# Saccharomyces cerevisiae Serine/threonine-protein kinase PSK2 (PSK2)

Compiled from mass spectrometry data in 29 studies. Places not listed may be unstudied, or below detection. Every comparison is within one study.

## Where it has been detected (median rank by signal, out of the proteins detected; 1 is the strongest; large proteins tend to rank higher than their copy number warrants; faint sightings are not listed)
cultured cells [rank 1900 of 3700 (17 studies, middle half 1700 to 2400)]

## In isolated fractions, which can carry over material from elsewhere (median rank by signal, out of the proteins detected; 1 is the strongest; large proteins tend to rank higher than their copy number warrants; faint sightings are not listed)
cultured cells, chromatin [rank 1300 of 4600 (1 study)]

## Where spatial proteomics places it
cytosol [yeast cells]

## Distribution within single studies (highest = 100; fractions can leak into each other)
fractions of cultured cells: carbonate-washed membranes 100, ER membranes, Rtn1 immunoisolation 82, whole 66, crude membranes 49

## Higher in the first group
tunicamycin (4 h) vs untreated, in rpn4 deletion cells, in wild-type Saccharomyces cerevisiae cells grown in SCD medium: 1.9-fold (n=4)
42 °C for 30 min vs 25 °C, control strain, in Saccharomyces cerevisiae anchor-away strain cells: 2.5-fold (n=3)
2 h recovery vs YPE growth, wild type, in Saccharomyces cerevisiae cells: 2.5-fold (n=3)

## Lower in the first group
46 °C for 30 min vs 25 °C, in soluble fraction of Saccharomyces cerevisiae cultures: quantified only in 25 °C (n=3)
nitrogen limitation (C/N 30) vs carbon limitation, in Saccharomyces cerevisiae chemostat cultures at dilution rate 0.2 per hour: 1.6-fold (n=2)
nitrogen limitation (C/N 50) vs carbon limitation, in Saccharomyces cerevisiae chemostat cultures at dilution rate 0.2 per hour: 2.2-fold (n=2)
nitrogen limitation (C/N 115) vs carbon limitation, in Saccharomyces cerevisiae chemostat cultures at dilution rate 0.2 per hour: 2.5-fold (n=2)
oleate vs glucose as carbon source, in whole cells of Saccharomyces cerevisiae strain BY4741: 4.3-fold (n=4)

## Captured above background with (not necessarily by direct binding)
HA-PUB1 mutant N pull-down vs background control pull-down, in anti-HA pull-downs from Saccharomyces cerevisiae cell lysates: 2-fold (n=5)
GFP-Sgt1 pull-down vs GFP alone, at 30 °C, in anti-GFP pull-downs from Saccharomyces cerevisiae cells expressing GFP or GFP-Sgt1: 2.1-fold (n=4)
Mcm4-GFP pull-down vs untagged control, both untreated, in GFP-trap pull-downs from Saccharomyces cerevisiae W303 cells: 2.9-fold (n=4)
Mcm4-GFP pull-down vs untagged control, both with MMS, in GFP-trap pull-downs from Saccharomyces cerevisiae W303 cells: 4.4-fold (n=3)

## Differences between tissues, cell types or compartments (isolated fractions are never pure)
Rtn1-isolated ER membranes vs whole cell lysate, in Saccharomyces cerevisiae cells expressing Rtn1 bait grown in SCD complete medium: 2-fold higher (n=3)

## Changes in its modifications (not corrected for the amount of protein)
S156 phosphorylation (Q08217): PKA inhibitor vs untreated, in exponential growth, in Saccharomyces cerevisiae cells grown in SD medium: 5.5-fold lower (n=3)
S156 phosphorylation (Q08217): 8 days of starvation vs exponential growth, both untreated, in Saccharomyces cerevisiae cells grown in SD medium: quantified only in exponential untreated (n=3)
S156 phosphorylation (Q08217): nitrogen starvation vs exponential growth, wild type, in Saccharomyces cerevisiae wild-type cells grown in synthetic dextrose complete medium: 1.7-fold lower (n=6)
S691 phosphorylation (Q08217): heat shock vs exponential growth, both untreated, in Saccharomyces cerevisiae cells grown in SD medium: 2.2-fold lower (n=3)
T118 phosphorylation (Q08217): PKA inhibitor vs untreated, in exponential growth, in Saccharomyces cerevisiae cells grown in SD medium: 3.1-fold lower (n=3)
T118 phosphorylation (Q08217): 8 days of starvation vs exponential growth, both untreated, in Saccharomyces cerevisiae cells grown in SD medium: quantified only in exponential untreated (n=3)
T118 phosphorylation (Q08217): heat shock vs exponential growth, both untreated, in Saccharomyces cerevisiae cells grown in SD medium: 15-fold lower (n=3)